# Gps2 (G protein pathway suppressor 2), Mus musculus [Q921N8]

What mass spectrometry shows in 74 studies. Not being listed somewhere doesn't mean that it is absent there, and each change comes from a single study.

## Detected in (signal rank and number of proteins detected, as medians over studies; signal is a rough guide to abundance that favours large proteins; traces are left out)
  hepatoma cells	no. 3300 of 8600 (1 study)
  bone marrow inflammatory monocytes	no. 2900 of 6700 (1 study)
  microglia	no. 3100 of 6700 (4 studies, 2300 to 4700)
  hematopoietic progenitor cells	no. 3100 of 6600 (1 study)
  embryonic cerebral cortex	no. 3100 of 6200 (2 studies, 2700 to 3400)
  spinal cord neural stem cells	no. 3000 of 5400 (1 study)
  CD8+ T cells	no. 3400 of 6500 (4 studies, 2400 to 4400)
  activated splenocytes	no. 3000 of 5000 (1 study)
  astrocytes	no. 3300 of 6200 (1 study)
  CD4+ T cells	no. 3800 of 7100 (5 studies, 2200 to 4300)
  E0771 cells	no. 3500 of 6000 (1 study)
  glomerulus	no. 3900 of 7400 (2 studies, 3000 to 4800)
  pancreatic cancer cells	no. 3800 of 7100 (1 study)
  NIH-3T3 cells	no. 3800 of 6800 (1 study)
  neural progenitor cells	no. 3800 of 6300 (1 study)
  immortalized bone marrow-derived macrophages	no. 3300 of 4900 (1 study)
  blood progenitor cells	no. 4400 of 8300 (1 study)
  Th17 cells	no. 3800 of 6000 (1 study)
  lymph node T cells	no. 4200 of 7000 (1 study)
  embryonic stem cells	no. 3900 of 6100 (3 studies, 1200 to 4300)
  bone marrow-derived macrophages	no. 4200 of 7000 (2 studies, 3600 to 4700)
  muscle stem cells	no. 4200 of 6900 (1 study)
  J774A.1 cells	no. 4000 of 5900 (1 study)
  thymus	no. 4700 of 7900 (2 studies, 3900 to 5400)
  B cells	no. 4700 of 7500 (1 study)
  T cells	no. 4600 of 7400 (1 study)
  retina	no. 4600 of 7300 (1 study)
  lung	no. 5200 of 9100 (3 studies, 4300 to 6600)
  pluripotent stem cells	no. 4600 of 7000 (1 study)
  Th2 cells	no. 4800 of 7200 (1 study)
  Hepa 1-6 cells	no. 4900 of 7800 (1 study)
  posterior presomitic mesoderm	no. 4800 of 7400 (1 study)
  anterior presomitic mesoderm	no. 4900 of 7500 (1 study)
  somites	no. 5000 of 7500 (1 study)
  brain	no. 5800 of 9700 (2 studies, 5400 to 6100)
  liver	no. 5500 of 8500 (2 studies, 3900 to 7000)
  embryonic fibroblasts	no. 5200 of 7700 (5 studies, 3200 to 6100)
  primary neurons	no. 5700 of 9200 (1 study)
  embryo head	no. 5200 of 7400 (1 study)
  kidney	no. 5900 of 8700 (2 studies, 4500 to 7200)
  testis	no. 5900 of 8600 (1 study)

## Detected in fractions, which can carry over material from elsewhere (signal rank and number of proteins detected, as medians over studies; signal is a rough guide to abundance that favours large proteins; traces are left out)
  kidney, nuclear extract	no. 1700 of 7200 (1 study)
  C2C12 cells, nucleus	no. 1600 of 5800 (1 study)
  liver, nuclear extract	no. 1800 of 6500 (1 study)
  lung, nuclear extract	no. 2100 of 7400 (1 study)
  embryonic stem cells, chromatin	no. 2200 of 7900 (1 study)

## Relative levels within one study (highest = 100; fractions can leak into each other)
  microglia 100, BV-2 cells 10, cultured microglia 8

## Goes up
  cultured Kras-driven mouse cancer cells (PMXS vector control line); 24 h starvation vs untreated: 1.3× (n=3)
  EpCAM+ colonic epithelial cells sorted from distal colon of C57BL/6 mice; wild-type C. rodentium-attached cells (6 dpi) vs uninfected: 1.5× (n=3)
  EpCAM+ colonic epithelial cells sorted from distal colon of C57BL/6 mice; CRM12 C. rodentium-attached cells (6 dpi) vs uninfected: 1.5× (n=3)
  immortalized mouse embryonic fibroblasts; Clpp knockout vs control, both with non-targeting siRNA: quantified only in CLPP KO (n=3)
  intestinal epithelial cells isolated from the colon of mice; wild-type Citrobacter rodentium infection vs uninfected: 1.3× (n=2)
  back skin of adult mice; anti-IL-17RA antibody vs vehicle gel, both with imiquimod: 2.2× (n=6)

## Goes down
  primary B cells from mouse lymph nodes; activated vs naive: quantified only in Naive (n=3)
  CD19+ B cells sorted from lymph nodes of adult C57BL/6 mice; LPS and IL-4 (24 h) vs naive: 1.6× (n=3)
  B cells purified from lymph nodes of adult C57BL/6 mice; anti-CD40 + IL-4 (40 h) vs naive: 1.6× (n=3)
  B cells purified from lymph nodes of adult C57BL/6 mice; anti-IgM + anti-CD40 (40 h) vs naive: 1.5× (n=3)
  B cells purified from lymph nodes of adult C57BL/6 mice; anti-IgM + anti-CD40 + IL-4 (40 h) vs naive: 2.2× (n=3)
  B cells purified from lymph nodes of adult C57BL/6 mice; anti-IgM + IL-4 (40 h) vs naive: 1.5× (n=3)
  FACS-sorted blood progenitor cells from mice; GATA-2 -77 enhancer mutant vs wild type: 2.7× (n=3)
  membrane fraction of bone marrow cells from INR leukemic mice co-cultured with bone marrow endothelial cells; Compound 27 Elovl1 inhibitor (7 days) vs vehicle: 1.7× (n=3)
  immortalized mouse embryonic fibroblasts; Lonp1 siRNA knockdown vs non-targeting siRNA, both in Clpp knockout cells: quantified only in CLPP KO (n=3)
  primary hepatocytes isolated from liver of adult male C57BL/6NTac mice and 2D-cultured vs liver of adult male C57BL/6NTac mice; 24 h 2D culture of primary hepatocytes vs whole liver: quantified only in Liver (n=8)

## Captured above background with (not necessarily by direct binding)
  streptavidin pull-downs from mouse embryonic stem cells expressing a p300 proximity-labelling fusion; biotin-labelled p300 proximity pull-down vs no-biotin control: quantified only in Plus biotin (n=6)
  streptavidin pull-downs from mouse gastruloids expressing a p300 proximity-labelling fusion; biotin-labelled p300 proximity pull-down vs no-biotin control: 4.7× (n=3)
  anti-TBL1XR1 pull-downs from mouse MIN6 insulinoma cells vs anti-FLAG control pull-downs from mouse MIN6 insulinoma cells; anti-TBL1XR1 pull-down vs anti-FLAG control pull-down: 3.9× (n=4)